# Tobamovirus multiplication protein 3 (TOM3), Arabidopsis thaliana [Q9ZUM2]

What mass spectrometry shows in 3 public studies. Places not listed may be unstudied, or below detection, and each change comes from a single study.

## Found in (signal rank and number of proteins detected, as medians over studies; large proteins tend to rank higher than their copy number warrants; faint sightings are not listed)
root	no. 4200 of 7800 (2 studies, 4000 to 4400)

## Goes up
seeds of Arabidopsis thaliana accession Cvi-0 vs seeds of Arabidopsis thaliana accession Col-0; Cvi-0 vs Col-0, imbibed seeds, polysomal fraction: 3.6-fold (n=3)

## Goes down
seeds of Arabidopsis thaliana accession Col-0; imbibed (48 h) vs freshly harvested seeds, polysomal fraction: 5.7-fold (n=3)